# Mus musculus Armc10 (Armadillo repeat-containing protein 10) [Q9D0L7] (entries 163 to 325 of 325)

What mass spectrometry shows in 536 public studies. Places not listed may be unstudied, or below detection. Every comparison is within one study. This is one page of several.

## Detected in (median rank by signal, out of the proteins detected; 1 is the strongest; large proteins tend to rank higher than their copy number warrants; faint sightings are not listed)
- spinal cord stem cell cultures [#2300 of 4900 (1 study)]
- C2C12 cells [#2500 of 6100 (2 studies, 2400 to 2700)]
- tail tendon [#1600 of 2300 (1 study)]
- thalamus [#3100 of 8800 (1 study)]
- mixed forebrain culture [#1900 of 3300 (1 study)]
- IMG microglial cells [#2900 of 7700 (2 studies, 2700 to 3100)]
- spinal cord neural stem cells [#2400 of 5400 (1 study)]
- Paneth cells [#2200 of 4600 (1 study)]
- Paneth cells (Mus musculus with Salmonella enterica) [#2200 of 4600 (1 study)]
- soleus muscle [#2300 of 4800 (3 studies, 2300 to 2400)]
- glomerular endothelial cells [#2100 of 4000 (1 study)]
- immortalized macrophages [#2300 of 4900 (1 study)]
- gonadal white adipocytes [#2900 of 7600 (1 study)]
- sciatic nerve [#2700 of 6700 (4 studies, 1800 to 3000)]
- podocytes [#2500 of 5500 (2 studies, 1800 to 3200)]
- T-cell blasts [#2100 of 4100 (1 study)]
- right ventricle [#2400 of 4900 (3 studies, 2300 to 2700)]
- lymph node T cells [#2800 of 7000 (1 study)]
- subcutaneous white adipose tissue [#2600 of 6100 (3 studies, 1900 to 3400)]
- testis [#2700 of 6600 (6 studies, 1800 to 3700)]
- left ventricle [#2400 of 4900 (4 studies, 2200 to 3100)]
- medial prefrontal cortex [#1700 of 2400 (1 study)]
- C2C12 myotubes [#2100 of 3800 (3 studies, 1500 to 2300)]
- submandibular gland [#2100 of 3900 (1 study)]
- diaphragm [#2700 of 6100 (1 study)]
- immortalized bone marrow-derived macrophages [#2700 of 6300 (1 study)]
- preMegE bone marrow progenitors [#2200 of 4200 (1 study)]
- AML12 cells [#2200 of 4100 (3 studies, 1800 to 2400)]
- forepaw [#2100 of 3500 (1 study)]
- skeletal muscle [#2800 of 6200 (2 studies, 1900 to 3700)]
- preCFU-E bone marrow progenitors [#2400 of 4400 (1 study)]
- calvarial osteoblasts [#2500 of 4800 (1 study)]
- B16 cells [#2700 of 5600 (1 study)]
- heart [#2500 of 4700 (16 studies, middle half 2200 to 3000)]
- back skin [#2200 of 3600 (1 study)]
- cortico-hippocampal neurons [#2300 of 3800 (1 study)]
- liver endothelial cells [#2300 of 4100 (1 study)]
- sublingual gland [#2300 of 3900 (1 study)]
- pancreatic cancer cells [#3100 of 7100 (1 study)]
- pancreas [#3200 of 7400 (2 studies, 3100 to 3300)]
- NIH-3T3 cells [#3000 of 6800 (3 studies, 2700 to 3600)]
- paw skin [#3100 of 6900 (2 studies, 3000 to 3100)]
- dentate gyrus granule cell layer [#2300 of 3700 (1 study)]
- hepatoma cells [#3500 of 8600 (1 study)]
- Hoxb8-derived neutrophils [#2300 of 3900 (1 study)]
- BMA3.1A7 cells [#2800 of 5500 (1 study)]
- γδT17 cells [#3000 of 6100 (1 study)]
- nucleus pulposus [#2500 of 4300 (1 study)]
- bone marrow-derived dendritic cells [#2200 of 3200 (1 study)]
- BV-2 cells [#3300 of 7100 (2 studies, 2300 to 4200)]
- ML-1 cells [#3200 of 7000 (1 study)]
- heart left ventricle [#2800 of 5100 (2 studies, 2600 to 2900)]
- hepatocytes [#3300 of 7100 (2 studies, 2500 to 4100)]
- mini-oocytes [#3000 of 6000 (1 study)]
- RAW264.7 cells [#2900 of 5300 (3 studies, 2500 to 3100)]
- sperm [#2700 of 4600 (2 studies, 2100 to 3200)]
- epididymal white adipose tissue [#2900 of 5500 (4 studies, 2300 to 3600)]
- alveolar macrophages [#2500 of 4000 (1 study)]
- J774A.1 cells [#3100 of 5900 (1 study)]
- calvaria [#2700 of 4600 (1 study)]
- cecum [#2600 of 4200 (1 study)]
- activated splenocytes [#2900 of 5000 (1 study)]
- forebrain [#3600 of 7600 (1 study)]
- forearm bone [#3300 of 6400 (1 study)]
- liver [#3200 of 5700 (41 studies, middle half 2700 to 3800)]
- blood myeloid cells [#3200 of 6000 (1 study)]
- intestine [#3700 of 7800 (2 studies, 2200 to 5200)]
- bone marrow monocytes [#2700 of 4200 (1 study)]
- NCU10K cells [#2500 of 3600 (1 study)]
- tenocytes [#3300 of 6200 (1 study)]
- round spermatids [#3300 of 6100 (2 studies)]
- Pfa1 cells [#2700 of 4100 (1 study)]
- CLU177 cells [#2900 of 4100 (1 study)]
- cancer-associated fibroblasts [#3400 of 5500 (1 study)]
- AML cells [#3400 of 5600 (1 study)]
- pelvis [#3600 of 6100 (1 study)]
- femur [#3700 of 6200 (1 study)]
- pericytes [#3300 of 5000 (1 study)]
- MH22a cells [#3700 of 6300 (1 study)]
- Ba/F3 cells [#3600 of 5700 (1 study)]
- liver sinusoidal endothelial cells [#4100 of 6500 (1 study)]
- mammary xenograft tumor (Homo sapiens with Mus musculus) [#4800 of 8100 (1 study)]
- Th2 cells [#4900 of 7100 (1 study)]

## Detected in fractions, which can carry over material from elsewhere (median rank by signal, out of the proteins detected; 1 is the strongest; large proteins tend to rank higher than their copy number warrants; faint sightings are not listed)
- frontal cortex, synaptosomes [#480 of 3000 (1 study)]
- prefrontal cortex, synaptic membranes [#500 of 3100 (1 study)]
- neocortex, 80S ribosomes [#440 of 2200 (1 study)]
- hippocampus, autophagic vesicles [#420 of 1800 (1 study)]
- hippocampus, synaptic membranes [#640 of 2900 (1 study)]
- neocortex, polysomes [#530 of 2000 (1 study)]
- bone marrow, membranes [#1100 of 8500 (1 study)]
- striatum, synaptic membranes [#670 of 3000 (1 study)]
- hippocampus, synaptosomes [#950 of 5000 (3 studies, 370 to 1800)]
- spleen, integral membranes [#640 of 2200 (1 study)]
- brain microvessels, microvascular fragments [#1300 of 9100 (1 study)]
- cortical neuron neurites, neurites [#940 of 4500 (1 study)]
- GT1-7 cells, light organelle pellet [#840 of 3500 (1 study)]
- brain, mitochondria [#700 of 2500 (2 studies, 520 to 890)]
- inferior colliculus, synaptosome-enriched P2 fraction [#1000 of 4700 (1 study)]
- hippocampus, P2 membrane fraction [#800 of 2900 (1 study)]
- embryonic stem cells, nucleus [#1300 of 6700 (1 study)]
- brain, membranes [#1000 of 3900 (3 studies, 960 to 1200)]
- cortical neuron soma, soma [#1300 of 5800 (1 study)]
- C2C12 cells, nucleus [#1300 of 5800 (1 study)]
- stem cells, chromatin [#1200 of 4300 (1 study)]
- striatum, synaptosomes [#1700 of 7800 (1 study)]
- small intestinal epithelial cells, membranes [#1500 of 6400 (1 study)]
- retina, membranes [#1200 of 4200 (1 study)]
- cerebral cortex, synaptosomes [#2300 of 8100 (1 study)]

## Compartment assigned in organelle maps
- mitochondrion [cortical neurons, liver, E14TG2a cells]

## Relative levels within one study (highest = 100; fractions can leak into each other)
- right atrium 100, left atrium 97, right ventricle 72, left ventricle 36
- mesangial cells 100, podocytes 51, glomerular endothelial cells 41
- brain 100, kidney 81, liver 50
- lung 100, stomach 91, spleen 87, brain 87, down to liver 24
- dorsal root ganglion 100, dorsal spinal cord 69, sciatic nerve 27, paw skin 23
- fractions of neural stem cells: nucleus 100, whole 84, cytosol 42
- fractions of 4T1 cells: 2800 g pellet 100, large extracellular vesicles 97, blebbisomes 67, small extracellular vesicles 31, down to motile vesicles 8

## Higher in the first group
- wild-type C. rodentium-attached cells (6 dpi) vs uninfected, in EpCAM+ colonic epithelial cells sorted from distal colon of C57BL/6 mice: 2x (n=3)
- CRM12 C. rodentium-attached cells (6 dpi) vs uninfected, in EpCAM+ colonic epithelial cells sorted from distal colon of C57BL/6 mice: 2.1x (n=3)
- CYLD-deficient vs wild-type, day 4 of reprogramming, in mouse embryonic fibroblasts and early iPSC colonies during reprogramming with Yamanaka factors: 1.7x (n=3)
- DEN-induced tumor vs saline-treated liver, in mitochondria isolated from liver of adult C3H/HeJ mice: 2.6x (n=8)
- DEN-induced tumor vs nontumor tissue of DEN-treated mice, in mitochondria isolated from liver of adult C3H/HeJ mice: 2x (n=9)
- liver-specific Lonp1 knockout vs wild type, in liver of mice: 2.3x (n=3)
- tirapazamine-resistant subline (kept in 5 µM tirapazamine) vs parental line, in mouse MH22a hepatoma cells: 1.3x (n=3)
- E15.5 vs E14, in neocortex lysate of CD-1 mice: 1.5x (n=3)
- postnatal day 15 vs day 10, in oocytes isolated from mouse ovaries: 2x (n=6)
- zygotene vs leptotene spermatocytes, in sorted male germ cells from mouse testis: 1.5x (n=3)
- Mov10l1 conditional knockout vs littermate control, in testes of adult mice: 1.8x (n=5)
- NHWD870 (4 mg/kg, 3 weeks) vs untreated, in testis of six-week-old male C57 mice: 1.3x (n=3)

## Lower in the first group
- activated vs naive, in primary B cells from mouse lymph nodes: 2.3x (n=3)
- LPS and IL-4 (24 h) vs naive, in CD19+ B cells sorted from lymph nodes of adult C57BL/6 mice: 1.6x (n=3)
- TLR9 ligand added vs none, in wild-type B cells stimulated with anti-IgM and anti-CD40, in splenic CD23+ B cells from mice, purified and stimulated in vitro: 1.5x (n=4)
- TLR9 ligand added vs none, in Rock1 knockout B cells stimulated with anti-IgM and anti-CD40, in splenic CD23+ B cells from mice, purified and stimulated in vitro: 1.5x (n=4)
- anti-CD40 + IL-4 (40 h) vs naive, in B cells purified from lymph nodes of adult C57BL/6 mice: 1.9x (n=3)
- anti-IgM (40 h) vs naive, in B cells purified from lymph nodes of adult C57BL/6 mice: 2x (n=3)
- anti-IgM + anti-CD40 (40 h) vs naive, in B cells purified from lymph nodes of adult C57BL/6 mice: 2.3x (n=3)
- anti-IgM + anti-CD40 + IL-4 (40 h) vs naive, in B cells purified from lymph nodes of adult C57BL/6 mice: 2.3x (n=3)
- anti-IgM + IL-4 (40 h) vs naive, in B cells purified from lymph nodes of adult C57BL/6 mice: 2.5x (n=3)
- Compound 27 Elovl1 inhibitor (7 days) vs vehicle, in membrane fraction of bone marrow cells from INR leukemic mice co-cultured with bone marrow endothelial cells: 1.6x (n=3)
- CD3/CD28 stimulation for 48 h vs not stimulated, Foxk1 knockout, in CD8+ T cells from wild-type mice: 1.6x (n=4)
- Usp30 knockout vs wild type, IL-2 maintained, in in vitro activated cytotoxic T lymphocytes from mouse, maintained in IL-2: 2.2x (n=4)
- Usp30 knockout vs wild type, both restimulated with anti-CD3 for 4.5 h, in in vitro activated cytotoxic T lymphocytes from mouse, maintained in IL-2: 2.2x (n=4)
- Usp30 knockout vs wild type, both restimulated with anti-CD3 for 4.5 h plus cycloheximide, in in vitro activated cytotoxic T lymphocytes from mouse, maintained in IL-2: 2.6x (n=4)
- day 4 neutrophils vs day 0 progenitors, control cells, in neutrophils differentiated from mouse Hoxb8 cells for 4 days vs mouse Hoxb8 cell-derived progenitors, before differentiation: 1.5x (n=3)
- differentiated enterocyte-like state (Wnt inhibition with IWP-2) vs crypt-like state (Wnt stimulation with CHIR99021), in mini-gut organoids grown from mouse Lgr5+ intestinal stem cells in Matrigel: 1.7x (n=3)
- differentiated (Wnt inhibition, IWP-2) vs crypt-like (Wnt stimulation, CHIR99021), in mini-gut organoids grown in Matrigel from mouse Lgr5+ intestinal stem cells: 1.6x (n=3)
- 4F mini-oocytes (day 21) vs in vivo fully grown oocytes, in oocyte-like cells (mini-oocytes) induced in culture from mouse embryonic stem cells vs fully grown oocytes collected from ovaries of mice: 2.3x (n=3)
- postnatal day 5 vs day 2, in oocytes isolated from mouse ovaries: 1.7x (n=6)
- Pkp2 conditional knockout vs control, in right ventricle of mice: 1.8x (n=5)
- activated (CD11a-positive) vs control (CD11a-negative) CD4+ T cells, in wild-type mice, in flow-sorted splenic CD4+ T cells from Plasmodium chabaudi-infected mice at day 6 of infection: 2x (n=3)
- high-fat diet vs control diet, in visceral white adipose tissue of adult male C57BL/6 mice: 11x (n=6)

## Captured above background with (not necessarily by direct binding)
- anti-α1 IP vs anti-Gria2/3 control IP, in immunoprecipitates from mouse olfactory bulb extract: 2.5x (n=4)

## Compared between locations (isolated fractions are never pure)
- MoVes vs large EVs, in extracellular vesicles from mouse 4T1 breast cancer cells: 13x lower (n=3)
- cerebellum vs hippocampus, males, in Mus musculus synaptic membranes: 4.1x lower (n=4)
- kidney vs liver, in Mus musculus mitochondria: 11x higher (n=5)
- left atrium vs left ventricle, in heart tissue of mice: 2.7x higher (n=3)
- liver vs brain, in Mus musculus: 2x lower (n=2)
- lung vs liver, ZT7, in Mus musculus nuclear extract: 2.2x higher (n=3)
- mesangial cells vs endothelial cells, in Mus musculus: 2.4x higher (n=5)
- nucleus vs cytosol, in mouse neural stem cells: 2.2x higher (n=4)
- TIS vs parental cell lysate, in Mus musculus T-cell blasts: 4x lower (n=3)
- exosomes vs parental cell lysate, in Mus musculus T-cell blasts: 12x lower (n=3)
- thymus vs spleen, in Mus musculus: 1.6x lower (n=3)

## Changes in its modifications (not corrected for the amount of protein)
- S43 phosphorylation (UID11950): 1 Gy X-rays vs unirradiated, 5 min after irradiation, in mouse IB10 embryonic stem cells: 1.5x lower (n=6)